**Metabolites identified by LC-MS/MS across pooled tissues of passion fruit (Passiflora edulis)**

Several tissues of the passion fruit vine, Passiflora edulis, were profiled by liquid chromatography with tandem mass spectrometry, and the data were pooled into one reference set. Compounds were named by matching their fragmentation spectra against spectral libraries, so each name is a library match rather than a confirmed structure. The list records which compounds were found, not how much of each is present.

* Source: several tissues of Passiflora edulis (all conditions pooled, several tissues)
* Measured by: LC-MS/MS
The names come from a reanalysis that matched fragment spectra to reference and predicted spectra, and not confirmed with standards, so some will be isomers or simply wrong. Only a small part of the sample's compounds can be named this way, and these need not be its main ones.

5'-Methylthioadenosine; Aspartic acid; Choline; Chrysin; Coniferyl aldehyde; FMN; Glutamine; Glycerophosphocholine; Guanine; Guanosine.
Histidine; Loliolide; Methionine; N-Formylkynurenine; N6,N6,N6-Trimethyllysine; N6-Succinyladenosine; N6-Threonylcarbamoyladenosine; Nicotinamide riboside; Pantothenic acid; Phosphocholine.
Pinocembrin; Proline; Riboflavin; S-Adenosylmethionine; Sinapic acid; Tryptophan; Uracil; Vicenin 2; Xanthurenic acid.

The matches combine primary metabolism with specialized plant chemistry. On the primary side are amino acids, nucleosides, the methyl donor S-adenosylmethionine with its by-product 5'-methylthioadenosine, and the vitamins riboflavin, FMN and pantothenic acid. On the specialized side are phenylpropanoids (sinapic acid, coniferyl aldehyde), the flavonoids chrysin and pinocembrin, and the C-glycosyl flavone vicenin-2, a compound class well known from Passiflora.